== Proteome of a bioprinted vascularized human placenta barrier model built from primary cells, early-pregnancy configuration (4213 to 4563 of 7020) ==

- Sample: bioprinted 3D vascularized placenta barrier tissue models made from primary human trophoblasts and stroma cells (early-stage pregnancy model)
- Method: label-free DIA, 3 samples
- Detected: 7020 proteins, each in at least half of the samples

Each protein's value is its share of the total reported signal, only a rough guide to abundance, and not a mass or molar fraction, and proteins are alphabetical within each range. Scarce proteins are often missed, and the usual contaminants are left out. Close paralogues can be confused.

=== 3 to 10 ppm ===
- ABAT (4-aminobutyrate aminotransferase, mitochondrial)
- ABCD1 (ATP-binding cassette sub-family D member 1)
- ABLIM1 (Actin-binding LIM protein 1)
- ACAD8 (Isobutyryl-CoA dehydrogenase, mitochondrial)
- ACBD6 (Acyl-CoA-binding domain-containing protein 6)
- ADO (2-aminoethanethiol dioxygenase)
- ADSS1 (Adenylosuccinate synthetase isozyme 1)
- AGFG2 (Arf-GAP domain and FG repeat-containing protein 2)
- AK5 (Adenylate kinase isoenzyme 5)
- AKR1C3 (Aldo-keto reductase family 1 member C3)
- ALG14 (UDP-N-acetylglucosamine transferase subunit ALG14)
- ALS2 (Alsin)
- ANKMY2 (Ankyrin repeat and MYND domain-containing protein 2)
- ANKRD28 (Serine/threonine-protein phosphatase 6 regulatory ankyrin repeat subunit A)
- AP4S1 (AP-4 complex subunit sigma-1)
- APOO (MICOS complex subunit MIC26)
- ARAF (Serine/threonine-protein kinase A-Raf)
- ARAP3 (Arf-GAP with Rho-GAP domain, ANK repeat and PH domain-containing protein 3)
- ARHGAP22 (Rho GTPase-activating protein 22)
- ARHGAP24 (Rho GTPase-activating protein 24)
- ARID4A (AT-rich interactive domain-containing protein 4A)
- ARIH2 (E3 ubiquitin-protein ligase ARIH2)
- ASB6 (Ankyrin repeat and SOCS box protein 6)
- ATAD3B (ATPase family AAA domain-containing protein 3B)
- ATE1 (Arginyl-tRNA--protein transferase 1)
- ATG12 (Ubiquitin-like protein ATG12)
- ATP8B1 (Phospholipid-transporting ATPase IC)
- ATRN (Attractin)
- AUH (Methylglutaconyl-CoA hydratase, mitochondrial)
- B3GLCT (Beta-1,3-glucosyltransferase)
- B4GALT4 (Beta-1,4-galactosyltransferase 4)
- B4GALT7 (Beta-1,4-galactosyltransferase 7)
- BAG3 (BAG family molecular chaperone regulator 3)
- BAZ1B (Tyrosine-protein kinase BAZ1B)
- BMAL1 (Basic helix-loop-helix ARNT-like protein 1)
- BMX (Cytoplasmic tyrosine-protein kinase BMX)
- BNIP2 (BCL2/adenovirus E1B 19 kDa protein-interacting protein 2)
- BRAF (Serine/threonine-protein kinase B-raf)
- BRAT1 (Integrator complex assembly factor BRAT1)
- BTF3 (Transcription factor BTF3)
- CBFB (Core-binding factor subunit beta)
- CCDC90B (Coiled-coil domain-containing protein 90B, mitochondrial)
- CCNK (Cyclin-K)
- CD34 (Hematopoietic progenitor cell antigen CD34)
- CDA (Cytidine deaminase)
- CDC40 (Pre-mRNA-processing factor 17)
- CDC42BPG (Serine/threonine-protein kinase MRCK gamma)
- CDK12 (Cyclin-dependent kinase 12)
- CDKN2AIP (CDKN2A-interacting protein)
- CEP350 (Centrosome-associated protein 350)
- CHD2 (Chromodomain-helicase-DNA-binding protein 2)
- CHEK2 (Serine/threonine-protein kinase Chk2)
- CHERP (Calcium homeostasis endoplasmic reticulum protein)
- CHPF (Chondroitin sulfate synthase 2)
- CIAO2A (Cytosolic iron-sulfur assembly component 2A)
- CLN5 (Bis(monoacylglycero)phosphate synthase CLN5)
- CMPK2 (UMP-CMP kinase 2, mitochondrial)
- CMSS1 (Protein CMSS1)
- CNOT3 (CCR4-NOT transcription complex subunit 3)
- CNPY4 (Protein canopy homolog 4)
- COL17A1 (Collagen alpha-1(XVII) chain)
- COMMD3 (COMM domain-containing protein 3)
- COX7A2L (Cytochrome c oxidase subunit 7A2-like, mitochondrial)
- CRBN (Protein cereblon)
- CRIM1 (Cysteine-rich motor neuron 1 protein)
- CSF2RA (Granulocyte-macrophage colony-stimulating factor receptor subunit alpha)
- CSRP2 (Cysteine and glycine-rich protein 2)
- CTNNA2 (Catenin alpha-2)
- DCAKD (Dephospho-CoA kinase domain-containing protein)
- DCBLD2 (Discoidin, CUB and LCCL domain-containing protein 2)
- DCP1A (mRNA-decapping enzyme 1A)
- DCUN1D3 (DCN1-like protein 3)
- DDX10 (Probable ATP-dependent RNA helicase DDX10)
- DDX56 (Probable ATP-dependent RNA helicase DDX56)
- DEPTOR (DEP domain-containing mTOR-interacting protein)
- DERL2 (Derlin-2)
- DHRS4 (Dehydrogenase/reductase SDR family member 4)
- DMXL1 (DmX-like protein 1)
- DNAJB2 (DnaJ homolog subfamily B member 2)
- DNAJC16 (DnaJ homolog subfamily C member 16)
- DNAJC8 (DnaJ homolog subfamily C member 8)
- DNASE2 (Deoxyribonuclease-2-alpha)
- DNTTIP2 (Deoxynucleotidyltransferase terminal-interacting protein 2)
- DOCK8 (Dedicator of cytokinesis protein 8)
- DYNLL2 (Dynein light chain 2, cytoplasmic)
- ECSIT (Evolutionarily conserved signaling intermediate in Toll pathway, mitochondrial)
- ENOSF1 (Mitochondrial enolase superfamily member 1)
- EPB41L5 (Band 4.1-like protein 5)
- ERVH48-1 (Suppressyn)
- ESF1 (ESF1 homolog)
- EXOSC3 (Exosome complex component RRP40)
- EXOSC5 (Exosome complex component RRP46)
- FABP4 (Fatty acid-binding protein, adipocyte)
- FAHD2A (Oxaloacetate tautomerase FAHD2A, mitochondrial)
- FAM107B (Protein FAM107B)
- FAM83D (Protein FAM83D)
- FANCD2 (Fanconi anemia group D2 protein)
- FAS (Tumor necrosis factor receptor superfamily member 6)
- FASTKD2 (FAST kinase domain-containing protein 2, mitochondrial)
- FBXL20 (F-box/LRR-repeat protein 20)
- FBXL8 (F-box/LRR-repeat protein 8)
- FBXO3 (F-box only protein 3)
- FBXW11 (F-box/WD repeat-containing protein 11)
- FHIP2B (FHF complex subunit HOOK-interacting protein 2B)
- FKRP (Ribitol 5-phosphate transferase FKRP)
- FMNL3 (Formin-like protein 3)
- FOLH1 (Glutamate carboxypeptidase 2)
- FUT3 (3-galactosyl-N-acetylglucosaminide 4-alpha-L-fucosyltransferase FUT3)
- GABPA (GA-binding protein alpha chain)
- GATD1 (Glutamine amidotransferase-like class 1 domain-containing protein 1)
- GCDH (Glutaryl-CoA dehydrogenase, mitochondrial)
- GDPD3 (Lysophospholipase D GDPD3)
- GGACT (Gamma-glutamylaminecyclotransferase)
- GIGYF2 (GRB10-interacting GYF protein 2)
- GLE1 (mRNA export factor GLE1)
- GLTP (Glycolipid transfer protein)
- GMIP (GEM-interacting protein)
- GNB1L (Guanine nucleotide-binding protein subunit beta-like protein 1)
- GPAT4 (Glycerol-3-phosphate acyltransferase 4)
- GPATCH8 (G patch domain-containing protein 8)
- GPN1 (GPN-loop GTPase 1)
- GRAMD4 (GRAM domain-containing protein 4)
- GRB2 (Growth factor receptor-bound protein 2)
- GRWD1 (Glutamate-rich WD repeat-containing protein 1)
- GSTCD (Glutathione S-transferase C-terminal domain-containing protein)
- GTF2A2 (Transcription initiation factor IIA subunit 2)
- GTF2F1 (General transcription factor IIF subunit 1)
- GTF3C5 (General transcription factor 3C polypeptide 5)
- GULP1 (PTB domain-containing engulfment adapter protein 1)
- GXYLT1 (Glucoside xylosyltransferase 1)
- H1-4 (Histone H1.4)
- HECTD4 (Probable E3 ubiquitin-protein ligase HECTD4)
- HELLS (Lymphoid-specific helicase)
- HGSNAT (Heparan-alpha-glucosaminide N-acetyltransferase)
- HINT2 (Adenosine 5'-monophosphoramidase HINT2)
- HINT3 (Adenosine 5'-monophosphoramidase HINT3)
- HLA-F (HLA class I histocompatibility antigen, alpha chain F)
- HMGN1 (Non-histone chromosomal protein HMG-14)
- HNMT (Histamine N-methyltransferase)
- HOOK1 (Protein Hook homolog 1)
- HPF1 (Histone PARylation factor 1)
- HPS6 (BLOC-2 complex member HPS6)
- HRAS (GTPase HRas)
- HSPA1L (Heat shock 70 kDa protein 1-like)
- HSPA6 (Heat shock 70 kDa protein 6)
- IDUA (Alpha-L-iduronidase)
- IFIH1 (Interferon-induced helicase C domain-containing protein 1)
- IK (Protein Red)
- IL1B (Interleukin-1 beta)
- IMPDH1 (Inosine-5'-monophosphate dehydrogenase 1)
- INPP5A (Inositol polyphosphate-5-phosphatase A)
- INPP5D (Phosphatidylinositol 3,4,5-trisphosphate 5-phosphatase 1)
- INPP5F (Phosphatidylinositide phosphatase SAC2)
- INTS2 (Integrator complex subunit 2)
- IPO13 (Importin-13)
- IRGQ (Immunity-related GTPase family Q protein)
- ITGB6 (Integrin beta-6)
- JCAD (Junctional cadherin 5-associated protein)
- KANK2 (KN motif and ankyrin repeat domain-containing protein 2)
- KATNB1 (Katanin p80 WD40 repeat-containing subunit B1)
- KDR (Vascular endothelial growth factor receptor 2)
- L2HGDH (L-2-hydroxyglutarate dehydrogenase, mitochondrial)
- LDLRAP1 (Low density lipoprotein receptor adapter protein 1)
- LMBRD1 (Lysosomal cobalamin transport escort protein LMBD1)
- LPGAT1 (Acyl-CoA:lysophosphatidylglycerol acyltransferase 1)
- LRRC32 (Transforming growth factor beta activator LRRC32)
- LRRC8D (Volume-regulated anion channel subunit LRRC8D)
- LSM1 (U6 snRNA-associated Sm-like protein LSm1)
- LSM3 (U6 snRNA-associated Sm-like protein LSm3)
- MAEA (E3 ubiquitin-protein transferase MAEA)
- MAP4K2 (Mitogen-activated protein kinase kinase kinase kinase 2)
- MCC (Colorectal mutant cancer protein)
- MCCC1 (Methylcrotonoyl-CoA carboxylase subunit alpha, mitochondrial)
- MED20 (Mediator of RNA polymerase II transcription subunit 20)
- MED24 (Mediator of RNA polymerase II transcription subunit 24)
- METTL1 (tRNA (guanine-N(7)-)-methyltransferase)
- MIER1 (Mesoderm induction early response protein 1)
- MKI67 (Proliferation marker protein Ki-67)
- MORC3 (MORC family CW-type zinc finger protein 3)
- MPZL2 (Myelin protein zero-like protein 2)
- MRPL2 (Large ribosomal subunit protein uL2m)
- MRPL23 (Large ribosomal subunit protein uL23m)
- MRPL48 (Large ribosomal subunit protein mL48)
- MRPL58 (Large ribosomal subunit protein mL62)
- MRPS10 (Small ribosomal subunit protein uS10m)
- MRPS15 (Small ribosomal subunit protein uS15m)
- MRPS17 (Small ribosomal subunit protein uS17m)
- MRPS18A (Large ribosomal subunit protein mL66)
- MRPS24 (Small ribosomal subunit protein uS3m)
- MRPS34 (Small ribosomal subunit protein mS34)
- MSMO1 (Methylsterol monooxygenase 1)
- MT-ND2 (NADH-ubiquinone oxidoreductase chain 2)
- MTA3 (Metastasis-associated protein MTA3)
- MTCL2 (Microtubule cross-linking factor 2)
- MTHFS (5-formyltetrahydrofolate cyclo-ligase)
- MTMR7 (Phosphatidylinositol-3-phosphate phosphatase MTMR7)
- MTX2 (Metaxin-2)
- MYO5A (Unconventional myosin-Va)
- N4BP2 (NEDD4-binding protein 2)
- NARS2 (Asparaginyl-tRNA synthetase)
- NCAM1 (Neural cell adhesion molecule 1)
- NCAPH (Condensin complex subunit 2)
- NCBP2 (Nuclear cap-binding protein subunit 2)
- NDC1 (Nucleoporin NDC1)
- NDC80 (Kinetochore protein NDC80 homolog)
- NDUFAF2 (NADH dehydrogenase [ubiquinone] 1 alpha subcomplex assembly factor 2)
- NDUFB1 (NADH dehydrogenase [ubiquinone] 1 beta subcomplex subunit 1)
- NDUFS5 (NADH dehydrogenase [ubiquinone] iron-sulfur protein 5)
- NDUFV2 (NADH dehydrogenase [ubiquinone] flavoprotein 2, mitochondrial)
- NEPRO (Nucleolus and neural progenitor protein)
- NOMO1 (BOS complex subunit NOMO1)
- NR2F2 (COUP transcription factor 2)
- NUBP1 (Cytosolic Fe-S cluster assembly factor NUBP1)
- NUDT3 (Diphosphoinositol polyphosphate phosphohydrolase 1)
- NUDT8 (Mitochondrial coenzyme A diphosphatase NUDT8)
- NUMBL (Numb-like protein)
- OAS2 (2'-5'-oligoadenylate synthase 2)
- OGFOD1 (Prolyl 3-hydroxylase OGFOD1)
- ORC2 (Origin recognition complex subunit 2)
- OSMR (Oncostatin-M-specific receptor subunit beta)
- PABPC1L (Polyadenylate-binding protein 1-like)
- PAFAH2 (Platelet-activating factor acetylhydrolase 2, cytoplasmic)
- PAM (Peptidyl-glycine alpha-amidating monooxygenase)
- PCTP (Phosphatidylcholine transfer protein)
- PDE2A (cGMP-dependent 3',5'-cyclic phosphodiesterase)
- PDE3A (cGMP-inhibited 3',5'-cyclic phosphodiesterase 3A)
- PDE4DIP (Myomegalin)
- PDE6D (Retinal rod rhodopsin-sensitive cGMP 3',5'-cyclic phosphodiesterase subunit delta)
- PFDN5 (Prefoldin subunit 5)
- PHF5A (PHD finger-like domain-containing protein 5A)
- PI4KB (Phosphatidylinositol 4-kinase beta)
- PIGG (GPI ethanolamine phosphate transferase 2, catalytic subunit)
- PIGO (GPI ethanolamine phosphate transferase 3, catalytic subunit)
- PIK3CA (Phosphatidylinositol 4,5-bisphosphate 3-kinase catalytic subunit alpha isoform)
- PIP4K2B (Phosphatidylinositol 5-phosphate 4-kinase type-2 beta)
- PISD (Phosphatidylserine decarboxylase proenzyme, mitochondrial)
- PITHD1 (PITH domain-containing protein 1)
- PMS1 (PMS1 protein homolog 1)
- PNMT (Phenylethanolamine N-methyltransferase)
- PNO1 (RNA-binding protein PNO1)
- POLR3B (DNA-directed RNA polymerase III subunit RPC2)
- POLR3C (DNA-directed RNA polymerase III subunit RPC3)
- POTEJ (POTE ankyrin domain family member J)
- PPAN (Suppressor of SWI4 1 homolog)
- PREPL (Prolyl endopeptidase-like)
- PRPF39 (Pre-mRNA-processing factor 39)
- PSMB10 (Proteasome subunit beta type-10)
- PTDSS1 (Phosphatidylserine synthase 1)
- PTPN9 (Tyrosine-protein phosphatase non-receptor type 9)
- QRICH1 (Transcriptional regulator QRICH1)
- QTRT1 (Queuine tRNA-ribosyltransferase catalytic subunit 1)
- RAB27B (Ras-related protein Rab-27B)
- RAB4B (Ras-related protein Rab-4B)
- RABEPK (Rab9 effector protein with kelch motifs)
- RAD23A (UV excision repair protein RAD23 homolog A)
- RANBP10 (Ran-binding protein 10)
- RARRES1 (Retinoic acid receptor responder protein 1)
- RASA3 (Ras GTPase-activating protein 3)
- RBFOX1 (RNA binding protein fox-1 homolog 1)
- RBM17 (Splicing factor 45)
- RCL1 (RNA 3'-terminal phosphate cyclase-like protein)
- RFC5 (Replication factor C subunit 5)
- RIOK1 (Serine/threonine-protein kinase RIO1)
- RMC1 (Regulator of MON1-CCZ1 complex)
- RNF14 (E3 ubiquitin-protein ligase RNF14)
- ROMO1 (Reactive oxygen species modulator 1)
- RPL29 (Large ribosomal subunit protein eL29)
- RPP40 (Ribonuclease P protein subunit p40)
- RRP1B (Ribosomal RNA processing protein 1 homolog B)
- RWDD1 (RWD domain-containing protein 1)
- SACS (Sacsin)
- SAMD9L (Sterile alpha motif domain-containing protein 9-like)
- SESTD1 (SEC14 domain and spectrin repeat-containing protein 1)
- SIRPA (Tyrosine-protein phosphatase non-receptor type substrate 1)
- SIRT3 (NAD-dependent protein deacetylase sirtuin-3, mitochondrial)
- SIRT5 (NAD-dependent protein deacylase sirtuin-5, mitochondrial)
- SLC25A10 (Mitochondrial dicarboxylate carrier)
- SLC25A46 (Mitochondrial outer membrane protein SLC25A46)
- SLC27A1 (Long-chain fatty acid transport protein 1)
- SLC30A9 (Proton-coupled zinc antiporter SLC30A9, mitochondrial)
- SLC31A1 (High affinity copper uptake protein 1)
- SLC38A10 (Solute carrier family 38 member 10)
- SLC38A7 (Sodium-coupled neutral amino acid transporter 7)
- SLC38A9 (Neutral amino acid transporter 9)
- SLC9A6 (Sodium/hydrogen exchanger 6)
- SMAD2 (Mothers against decapentaplegic homolog 2)
- SMARCC1 (SWI/SNF complex subunit SMARCC1)
- SMARCE1 (SWI/SNF-related matrix-associated actin-dependent regulator of chromatin subfamily E member 1)
- SNF8 (Vacuolar-sorting protein SNF8)
- SPRYD4 (SPRY domain-containing protein 4)
- SQSTM1 (Sequestosome-1)
- SREK1 (Splicing regulatory glutamine/lysine-rich protein 1)
- SRPX2 (Sushi repeat-containing protein SRPX2)
- SRR (Serine racemase)
- STAG2 (Cohesin subunit SA-2)
- STARD13 (StAR-related lipid transfer protein 13)
- STAU2 (Double-stranded RNA-binding protein Staufen homolog 2)
- STON1 (Stonin-1)
- SULF2 (Extracellular sulfatase Sulf-2)
- SURF1 (Surfeit locus protein 1)
- SYNGR1 (Synaptogyrin-1)
- SYT1 (Synaptotagmin-1)
- TACC2 (Transforming acidic coiled-coil-containing protein 2)
- TAMM41 (Phosphatidate cytidylyltransferase, mitochondrial)
- TARBP2 (RISC-loading complex subunit TARBP2)
- TECPR1 (Tectonin beta-propeller repeat-containing protein 1)
- THBS2 (Thrombospondin-2)
- THSD4 (Thrombospondin type-1 domain-containing protein 4)
- TMEM128 (Transmembrane protein 128)
- TMEM147 (BOS complex subunit TMEM147)
- TMEM160 (Transmembrane protein 160)
- TMEM63B (Mechanosensitive cation channel TMEM63B)
- TMPPE (Transmembrane protein with metallophosphoesterase domain)
- TNFSF4 (Tumor necrosis factor ligand superfamily member 4)
- TPK1 (Thiamine pyrophosphokinase 1)
- TPPP3 (Tubulin polymerization-promoting protein family member 3)
- TRAPPC10 (Trafficking protein particle complex subunit 10)
- TRAPPC13 (Trafficking protein particle complex subunit 13)
- TRIM22 (E3 ubiquitin-protein ligase TRIM22)
- TRIM33 (E3 ubiquitin-protein ligase TRIM33)
- TRIM4 (E3 ubiquitin-protein ligase TRIM4)
- TRIM56 (E3 ubiquitin-protein ligase TRIM56)
- TRIM58 (E3 ubiquitin-protein ligase TRIM58)
- TRMT61A (tRNA (adenine(58)-N(1))-methyltransferase catalytic subunit TRMT61A)
- TSPAN6 (Tetraspanin-6)
- TSPAN9 (Tetraspanin-9)
- TTYH3 (Protein tweety homolog 3)
- TYMS (Thymidylate synthase)
- UBE2Q1 (Ubiquitin-conjugating enzyme E2 Q1)
- UCK2 (Uridine-cytidine kinase 2)
- UHRF2 (E3 ubiquitin-protein ligase UHRF2)
- ULK3 (Serine/threonine-protein kinase ULK3)
- UNC5B (Netrin receptor UNC5B)
- USP19 (Ubiquitin carboxyl-terminal hydrolase 19)
- UTP25 (U3 small nucleolar RNA-associated protein 25 homolog)
- UTP6 (U3 small nucleolar RNA-associated protein 6 homolog)
- VAMP2 (Vesicle-associated membrane protein 2)
- VIRMA (Protein virilizer homolog)
- WDR75 (WD repeat-containing protein 75)
- WDR91 (WD repeat-containing protein 91)
- XPC (DNA repair protein complementing XP-C cells)
- XRCC1 (DNA repair protein XRCC1)
- XYLT2 (Xylosyltransferase 2)
- YRDC (Threonylcarbamoyl-AMP synthase)
- YTHDC2 (3'-5' RNA helicase YTHDC2)
- YY1 (Transcriptional repressor protein YY1)
- ZBTB8OS (Protein archease)
- ZC3H7A (Zinc finger CCCH domain-containing protein 7A)
- ZDHHC20 (Palmitoyltransferase ZDHHC20)
- ZFAND1 (AN1-type zinc finger protein 1)
- ZSWIM8 (Zinc finger SWIM domain-containing protein 8)